# Protein abundance in cultured human BJ-5ta skin fibroblasts [1-583 of 6423]

BJ-5ta is a catalogue human foreskin fibroblast line immortalized with telomerase (hTERT). Here the cells were grown in high-glucose DMEM with 10% fetal bovine serum, lysed in urea and digested with trypsin for data-independent acquisition mass spectrometry. They were profiled as the human reference in a comparison of skin fibroblasts from eleven mammalian species.

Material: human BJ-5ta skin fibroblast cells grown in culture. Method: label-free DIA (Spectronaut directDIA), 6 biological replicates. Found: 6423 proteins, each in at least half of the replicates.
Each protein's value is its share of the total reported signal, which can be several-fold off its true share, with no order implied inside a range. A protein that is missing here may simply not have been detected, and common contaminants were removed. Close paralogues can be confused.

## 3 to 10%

• VIM

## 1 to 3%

• ACTB
• AHNAK
• ANXA2
• FLNA
• MYH9
• PKM
• PLEC
• TUBA1B

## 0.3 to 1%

• ACTN1
• ACTN4
• ALDOA
• ANXA1
• ANXA5
• ANXA6
• CFL1
• CLTC
• EEF1A1
• EEF2
• ENO1
• FN1
• GAPDH
• H2AC20/H2AC18
• H2BC12/H2BC12L
• H4C1
• HSP90AA1
• HSP90AB1
• HSP90B1
• HSPA5
• HSPA8
• LGALS1
• LMNA
• P4HB
• PFN1
• PPIA
• PRDX1
• S100A6
• TAGLN
• TLN1
• TPI1
• TPM4
• TUBB4B
• VCL
• YWHAZ

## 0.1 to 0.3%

• ACLY
• ACTBL2
• ACTR3
• AKR1B1
• ANPEP
• ARHGDIA
• ATP5F1A
• ATP5F1B
• CALD1
• CALM2/CALM3/CALM1
• CALR
• CALU
• CAP1
• CAVIN1
• CCT2
• CCT3
• CCT5
• CCT8
• CKAP4
• CLIC1
• COL1A1
• COL6A3
• COPA
• CORO1C
• CTSB
• DDX5
• DHX9
• DYNC1H1
• EEF1D
• EEF1G
• EIF3A
• EIF4A1
• EIF5A
• ENSP00000338095.6
• ENSP00000376889.2
• ENSP00000407602.2
• ENSP00000494867.1
• FASN
• FKBP10
• FLNB
• FSCN1
• G6PD
• GANAB
• GDI2
• GSTP1
• H1-2
• H2BC26
• H3C1
• HDLBP
• HNRNPA1
• HNRNPA2B1
• HNRNPK
• HNRNPM
• HNRNPU
• HSPA1A
• HSPA9
• HSPB1
• HSPD1
• IQGAP1
• ITGB1
• LASP1
• LDHA
• LDHB
• MDH2
• MIF
• MSN
• MVP
• MYL6
• MYOF
• NCL
• NES
• NONO
• NPM1
• PABPC1
• PCBP2
• PDIA3
• PDIA4
• PDIA6
• PGAM1
• PGK1
• PLIN3
• PLS3
• PPIB
• PRDX6
• PRKDC
• RACK1
• RAN
• RDX
• RPL13
• RPL3
• RPL4
• RPL5
• RPL6
• RPL7
• RPL7A
• RPL8
• RPLP0
• RPLP2
• RPS18
• RPS2
• RPS27A
• RPS3
• RPS3A
• RPS4X
• RPS7
• RPS8
• RPS9
• RPSA
• RRBP1
• S100A11
• SERPINH1
• SFPQ
• SLC25A6
• SND1
• STIP1
• STMN1
• TAGLN2
• TALDO1
• TCP1
• TKT
• TMSB10
• TPM3
• TUBA3D/TUBA3C
• TUBB
• TUBB6
• TXN
• UBA1
• UCHL1
• UGDH
• VCP
• WDR1
• XRCC5
• YWHAE
• ZYX

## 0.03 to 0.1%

• AARS1
• ABCE1
• ACADVL
• ACOT7
• ACTA2
• ACTG1
• ACTR1A
• ACTR2
• ADH5
• AHCY
• AKR1C1
• ALDH9A1
• ANXA11
• ANXA7
• AP2A1
• AP2B1
• AP2M1
• ARCN1
• ARF1
• ARF4
• ARPC2
• ARPC3
• ARPC4
• ASPH
• ATIC
• ATP1A1
• ATP2A2
• ATP2B4
• BANF1
• BZW1
• CAD
• CAND1
• CANX
• CAPN1
• CAPN2
• CAPNS1
• CAPRIN1
• CAPZA1
• CAPZA2
• CAPZB
• CAV1
• CAVIN3
• CBR1
• CCT4
• CCT6A
• CCT7
• CD44
• CD59
• CDC37
• CKAP5
• CLIC4
• CLTA
• CNN2
• CNN3
• COL12A1
• COL1A2
• COL6A1
• COL6A2
• COPB1
• COPB2
• COPG1
• COTL1
• CRABP2
• CSDE1
• CSE1L
• CSPG4
• CTNNA1
• CTPS1
• CTSD
• CTTN
• DARS1
• DBN1
• DCTN1
• DCTN2
• DDB1
• DDOST
• DDX1
• DDX17
• DDX21
• DDX39B
• DDX3X
• DHX15
• DPYSL3
• DSP
• DSTN
• DUT
• EEA1
• EEF1B2
• EFTUD2
• EHBP1L1
• EHD1
• EHD2
• EIF2S1
• EIF2S3
• EIF3B
• EIF3C
• EIF3E
• EIF3F
• EIF3L
• EIF4B
• EIF4G1
• EIF4G2
• EIF4H
• ELAVL1
• ENSP00000307959.7
• ENSP00000350667.4
• ENSP00000362688.1
• ENSP00000378279.2
• ENSP00000381992.4
• ENSP00000393525.1
• ENSP00000421633.1
• ENSP00000425721.1
• ENSP00000427985.2
• ENSP00000455274.1
• ENSP00000466134.1
• ENSP00000473652.1
• ENSP00000491073.1
• ENSP00000491891.1
• ENSP00000497157.1
• EPRS1
• ESD
• ESYT1
• EZR
• FARSB
• FAU
• FERMT2
• FH
• FHL1
• FHL2
• FKBP1A
• FKBP4
• FLII
• FUBP1
• G3BP1
• GARS1
• GART
• GBE1
• GCN1
• GLRX
• GLS
• GLUD1
• GNB2
• GPI
• GSN
• GSPT1
• GSTO1
• H1-5
• HADHA
• HEXB
• HK1
• HMGA1
• HMGB2
• HNRNPA3
• HNRNPAB
• HNRNPD
• HNRNPF
• HNRNPH1
• HNRNPR
• HNRNPUL2
• HSPA4
• HSPE1
• HSPH1
• HYOU1
• IARS1
• ILF2
• ILF3
• ILK
• IPO5
• IPO7
• ITGA2
• KHSRP
• KIF5B
• KPNB1
• KRT18
• LAP3
• LIMA1
• LMNB1
• LMNB2
• LMO7
• LRP1
• LRPPRC
• LRRC59
• MAP1A
• MAP1B
• MARCKS
• MAT2A
• MCM2
• MCM3
• MCM5
• MCM6
• MCM7
• MDH1
• MT2A
• MTHFD1
• MYH10
• MYL12A/MYL12B
• MYL9
• MYLK
• MYO1B
• MYO1C
• NACA
• NAP1L1
• NAP1L4
• NARS1
• NIBAN2
• NPEPPS
• NQO1
• NUDC
• NUMA1
• P4HA1
• P4HA2
• PA2G4
• PABPC4
• PAFAH1B1
• PAICS
• PAPSS2
• PARK7
• PARP1
• PCBP1
• PCNA
• PDCD10
• PDCD6IP
• PDLIM1
• PDLIM5
• PDLIM7
• PEBP1
• PFKP
• PGD
• PGLS
• PHB1
• PHB2
• PHGDH
• PLOD2
• PPP1CA
• PPP1R12A
• PPP2CB
• PPP2R1A
• PRDX2
• PRDX5
• PRKAR1A
• PRMT1
• PRPF19
• PRPF8
• PSAP
• PSMA1
• PSMA3
• PSMA5
• PSMA6
• PSMA7
• PSMC1
• PSMC2
• PSMC4
• PSMC5
• PSMC6
• PSMD1
• PSMD11
• PSMD13
• PSMD2
• PSMD3
• PSME1
• PSME2
• PTBP1
• PTGES3
• PYGB
• QARS1
• RAB7A
• RAC1
• RAD23B
• RANBP1
• RANGAP1
• RARS1
• RBBP7
• RBMX
• RCN1
• RHOA
• RNH1
• RPL10
• RPL10A
• RPL11
• RPL12
• RPL13A
• RPL14
• RPL15
• RPL17
• RPL18
• RPL18A
• RPL19
• RPL21
• RPL22
• RPL23
• RPL23A
• RPL24
• RPL26
• RPL27
• RPL27A
• RPL28
• RPL29
• RPL30
• RPL31
• RPL32
• RPL34
• RPL35
• RPL35A
• RPL36
• RPL36A
• RPL37A
• RPL9
• RPLP1
• RPN1
• RPS11
• RPS12
• RPS13
• RPS14
• RPS15A
• RPS16
• RPS17
• RPS19
• RPS20
• RPS21
• RPS23
• RPS24
• RPS25
• RPS26
• RPS28
• RPS5
• RPS6
• RSL1D1
• RTCB
• RTN4
• RUVBL1
• RUVBL2
• S100A10
• S100A4
• SARS1
• SEC23A
• SEPTIN11
• SEPTIN2
• SEPTIN9
• SERBP1
• SET
• SF3A1
• SF3B1
• SF3B2
• SF3B3
• SH3BGRL3
• SHMT2
• SLC25A3
• SLC3A2
• SNRNP200
• SNRPD2
• SNRPD3
• SOD1
• SPTAN1
• SPTBN1
• SRM
• SRRM2
• SRSF1
• SRSF2
• SRSF3
• STAT1
• STRAP
• SUPT16H
• SYNCRIP
• TARS1
• TFRC
• TGM2
• THBS1
• TLN2
• TMPO
• TMSB4X
• TNPO1
• TPD52L2
• TPM1
• TPM2
• TPR
• TPT1
• TRIM28
• TUBA1C
• TUBB2A
• TUBB3
• TUBGCP3
• TUFM
• TXNDC5
• TXNRD1
• UBE2L3
• UBE2N
• UBR4
• UGP2
• UPF1
• USP5
• UTRN
• VARS1
• VASP
• VAT1
• VDAC1
• VDAC2
• VPS35
• XPO1
• XRCC6
• YARS1
• YBX1
• YWHAB
• YWHAG
• YWHAH
• YWHAQ

Vimentin, the intermediate filament typical of mesenchymal cells, leads the list, followed by actin, filamin-A, AHNAK, non-muscle myosin-9 and plectin, consistent with the cytoskeleton-rich make-up of fibroblasts. Fibronectin, galectin-1, transgelin and S100-A6 also rank high, as expected for cultured fibroblasts, alongside glycolytic enzymes and ER chaperones such as BiP, endoplasmin and calreticulin. The six replicates are cultures of this one cell line, derived from a single donor, so they do not capture variation between individuals.